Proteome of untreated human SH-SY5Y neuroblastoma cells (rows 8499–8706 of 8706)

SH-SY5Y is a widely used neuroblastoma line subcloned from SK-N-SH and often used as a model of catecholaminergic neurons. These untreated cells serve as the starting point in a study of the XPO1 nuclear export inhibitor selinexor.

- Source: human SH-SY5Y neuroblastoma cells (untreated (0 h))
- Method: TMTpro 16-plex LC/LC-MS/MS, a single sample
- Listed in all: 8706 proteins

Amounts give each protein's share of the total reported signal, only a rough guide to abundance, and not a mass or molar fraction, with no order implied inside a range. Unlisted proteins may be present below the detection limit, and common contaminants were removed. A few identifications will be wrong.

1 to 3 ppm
gene_name	protein
ARHGAP28	Rho GTPase-activating protein 28
ARL4D	ADP-ribosylation factor-like protein 4D
ATP7B	P-type Cu(+) transporter
B3KR18	cDNA FLJ33480 fis, clone BRAMY2002799, highly similar to Homo sapiens HECT, C2 and WW domain containing E3 ubiquitin protein ligase 1 (HECW1), mRNA
B4DUE0	Tetratricopeptide repeat protein 38
B7Z664	cDNA FLJ59171, highly similar to Ran-binding protein 3
BACH2	Transcription regulator protein BACH2
BCL2L2	Bcl-2-like protein 2
C14orf93	Uncharacterized protein C14orf93
CADM4	Cell adhesion molecule 4
CAGH3	CAGH3
CCDC136	Coiled-coil domain-containing protein 136
CCNQ	Cyclin-Q
CDC25B	M-phase inducer phosphatase 2
CEP95	Centrosomal protein of 95 kDa
CHRNA5	Neuronal acetylcholine receptor subunit alpha-5
CHRNB2	Neuronal acetylcholine receptor subunit beta-2
CNKSR3_154831451_623aa	
COL4A1	Collagen alpha-1(IV) chain
CREBZF	CREB/ATF bZIP transcription factor
CRISPLD1	Cysteine-rich secretory protein LCCL domain-containing 1
CSPG4	Chondroitin sulfate proteoglycan 4
CTTNBP2	Cortactin-binding protein 2
DCC	Netrin receptor DCC
DEF8	Differentially expressed in FDCP 8 homolog
DNAAF9	Dynein axonemal assembly factor 9
DPY19L3	Protein C-mannosyl-transferase DPY19L3
ENTPD6	Ectonucleoside triphosphate diphosphohydrolase 6
ENTR1	Endosome-associated-trafficking regulator 1
ERVK3-1	Endogenous retrovirus group K3 member 1
ETNK2	Ethanolamine kinase 2
FAM76A	Protein FAM76A
FAM89B	Leucine repeat adapter protein 25
FANCE	Fanconi anemia group E protein
FBXO46	F-box only protein 46
FBXO9	F-box only protein 9
FBXW11	F-box/WD repeat-containing protein 11
FGD5	FYVE, RhoGEF and PH domain-containing protein 5
FJX1	Four-jointed box protein 1
GABBR1	Gamma-aminobutyric acid type B receptor subunit 1
GAREM1	GRB2-associated and regulator of MAPK protein 1
GBP4	Guanylate-binding protein 4
HPS6	BLOC-2 complex member HPS6
HS6ST3	Heparan-sulfate 6-O-sulfotransferase 3
HYLS1	Centriolar and ciliogenesis-associated protein HYLS1
INAVA	Innate immunity activator protein
JADE2	E3 ubiquitin-protein ligase Jade-2
JPH3	Junctophilin-3
KCNH1	Voltage-gated delayed rectifier potassium channel KCNH1
KDM4D	Lysine-specific demethylase 4D
KIAA0930	Uncharacterized protein KIAA0930
KLF13	Krueppel-like factor 13
LAMA1	Laminin subunit alpha-1
LETMD1	LETM1 domain-containing protein 1
LGALSL	Galectin-related protein
LLPH	Protein LLP homolog
LRP12	Low-density lipoprotein receptor-related protein 12
LRRC14	Leucine-rich repeat-containing protein 14
MARCHF6	E3 ubiquitin-protein ligase MARCHF6
MFSD9	Major facilitator superfamily domain-containing protein 9
MPZL1	Myelin protein zero-like protein 1
MRPL54	Large ribosomal subunit protein mL54
NADSYN1	Glutamine-dependent NAD(+) synthetase
NAT8L	N-acetylaspartate synthetase
NETO2	Neuropilin and tolloid-like protein 2
NMNAT2	Nicotinamide/nicotinic acid mononucleotide adenylyltransferase 2
NOL3	Nucleolar protein 3
NSUN3	tRNA (cytosine(34)-C(5))-methyltransferase, mitochondrial
OLFM1	Noelin
OSBP2	Oxysterol-binding protein 2
PAG1	Phosphoprotein associated with glycosphingolipid-enriched microdomains 1
PCDH11X	Protocadherin-11 X-linked
PCDHGA12	Protocadherin gamma-A12
PCDHGA7	Protocadherin gamma-A7
PCMTD1	Protein-L-isoaspartate O-methyltransferase domain-containing protein 1
PLXND1	Plexin-D1
PMS2CL	Protein PMS2CL
PNPLA4	Patatin-like phospholipase domain-containing protein 4
PRDM8	PR domain zinc finger protein 8
PRKD1	Serine/threonine-protein kinase D1
PRNP	Major prion protein
PRX	Periaxin
PTPRO	Receptor-type tyrosine-protein phosphatase O
PTS	6-pyruvoyl tetrahydrobiopterin synthase
RAB31	Ras-related protein Rab-31
RANGRF	Ran guanine nucleotide release factor
RCAN1	Calcipressin-1
RFX2	DNA-binding protein RFX2
RNASEL	2-5A-dependent ribonuclease
RNF111	E3 ubiquitin-protein ligase Arkadia
RNF8	E3 ubiquitin-protein ligase RNF8
RPP21	Ribonuclease P protein subunit p21
SCARA3	Scavenger receptor class A member 3
SEMA6D	Semaphorin-6D
SGCB	Beta-sarcoglycan
SGSM2	Small G protein signaling modulator 2
SH3D19	SH3 domain-containing protein 19
SHC2	SHC-transforming protein 2
SLC15A4	Solute carrier family 15 member 4
SLC20A2	Sodium-dependent phosphate transporter 2
SLCO3A1	Solute carrier organic anion transporter family member 3A1
SLITRK4	SLIT and NTRK-like protein 4
SMIM13	Small integral membrane protein 13
SOX5	Transcription factor SOX-5
SSBP4	Single-stranded DNA-binding protein 4
STARD10	START domain-containing protein 10
SYNGR3	Synaptogyrin-3
TCEANC2	Transcription elongation factor A N-terminal and central domain-containing protein 2
TDRP	Testis development-related protein
THAP4	Peroxynitrite isomerase THAP4
THBS3	Thrombospondin-3
TIMM17A	Mitochondrial import inner membrane translocase subunit Tim17-A
TLX3	T-cell leukemia homeobox protein 3
TMEM260	Protein O-mannosyl-transferase TMEM260
TMEM268	Transmembrane protein 268
TMTC1	Protein O-mannosyl-transferase TMTC1
TMTC2	Protein O-mannosyl-transferase TMTC2
TNK2	Activated CDC42 kinase 1
TPRKB	EKC/KEOPS complex subunit TPRKB
TRAF3	TNF receptor-associated factor 3
TSHZ1	Teashirt homolog 1
TSHZ2	Teashirt homolog 2
TSR3	18S rRNA aminocarboxypropyltransferase
TTC31	Tetratricopeptide repeat protein 31
UBAP1	Ubiquitin-associated protein 1
UBXN8	UBX domain-containing protein 8
UTRN	Utrophin
WRAP73	WD repeat-containing protein WRAP73
WWC3	Protein WWC3
YAF2	YY1-associated factor 2
YAP1	Transcriptional coactivator YAP1
ZBTB2	Zinc finger and BTB domain-containing protein 2
ZBTB43	Zinc finger and BTB domain-containing protein 43
ZCCHC14	Zinc finger CCHC domain-containing protein 14
ZER1	Protein zer-1 homolog
ZNF236	Zinc finger protein 236
ZNF273	Zinc finger protein 273
ZNF521	Zinc finger protein 521
ZNF605	Zinc finger protein 605
ZNF697	Zinc finger protein 697
ZNF773	Zinc finger protein 773

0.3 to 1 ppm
gene_name	protein_name
ADSS1	Adenylosuccinate synthetase isozyme 1
ANXA3	Annexin A3
ASCL1	Achaete-scute homolog 1
ASTN1	Astrotactin-1
C1GALT1C1	C1GALT1-specific chaperone 1
CAPN6	Calpain-6
CCDC184	Coiled-coil domain-containing protein 184
CDC6	Cell division control protein 6 homolog
CDH4	Cadherin-4
CES2	Cocaine esterase
COQ4	Ubiquinone biosynthesis protein COQ4 homolog, mitochondrial
DIPK2A	Divergent protein kinase domain 2A
DKFZp451A177	Zinc finger protein 106
EEIG2	EEIG family member 2
ELOVL5	Elongation of very long chain fatty acids protein
ENC1	Ectoderm-neural cortex protein 1
EP400P1	Putative EP400-like protein
FAAH	Fatty-acid amide hydrolase 1
FAT4	Protocadherin Fat 4
FBXL3	F-box/LRR-repeat protein 3
FMN1	Formin-1
GABRA2	Gamma-aminobutyric acid receptor subunit alpha-2
HECA	Headcase protein homolog
HMGXB3	HMG domain-containing protein 3
HROB	Homologous recombination OB-fold protein
LBH	Protein LBH
LRIG2	Leucine-rich repeats and immunoglobulin-like domains protein 2
LRP4	Low-density lipoprotein receptor-related protein 4
LUM	Lumican
MARCHF5	E3 ubiquitin-protein ligase MARCHF5
MYC	Myc proto-oncogene protein
MYPOP	Myb-related transcription factor, partner of profilin
NOCT_139936976_484aa	
NPEPL1	Probable aminopeptidase NPEPL1
NYAP2	Neuronal tyrosine-phosphorylated phosphoinositide-3-kinase adapter 2
O75271	R31237_1
OPLAH	5-oxoprolinase
P4HTM	Transmembrane prolyl 4-hydroxylase
PCDHGB6	Protocadherin gamma-B6
PEX13	Peroxisomal membrane protein PEX13
PKIA	cAMP-dependent protein kinase inhibitor alpha
PPRC1	Peroxisome proliferator-activated receptor gamma coactivator-related protein 1
PTOV1	Prostate tumor-overexpressed gene 1 protein
PYGO2	Pygopus homolog 2
RENBP	N-acylglucosamine 2-epimerase
RGP1	RAB6A-GEF complex partner protein 2
RND3	Rho-related GTP-binding protein RhoE
RNF157	E3 ubiquitin ligase RNF157
RNF41	E3 ubiquitin-protein ligase NRDP1
SLC1A2	Amino acid transporter
SLC35F2	Solute carrier family 35 member F2
SLC4A10	Sodium-driven chloride bicarbonate exchanger
SOX12	Transcription factor SOX-12
SPRY2	Protein sprouty homolog 2
STK33	Serine/threonine-protein kinase 33
TCEAL8	Transcription elongation factor A protein-like 8
VAX2	Ventral anterior homeobox 2
ZBTB44	Zinc finger and BTB domain-containing protein 44
ZFYVE21	Zinc finger FYVE domain-containing protein 21
ZNF414	Zinc finger protein 414
ZNF660	Zinc finger protein 660
ZNF711	Zinc finger protein 711
ZNF713	Zinc finger protein 713
ZNF74	Zinc finger protein 74
ZNF814	Zinc finger protein 814

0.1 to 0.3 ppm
gene	name
GABRB1	Gamma-aminobutyric acid receptor subunit beta-1
PTTG2	Securin-2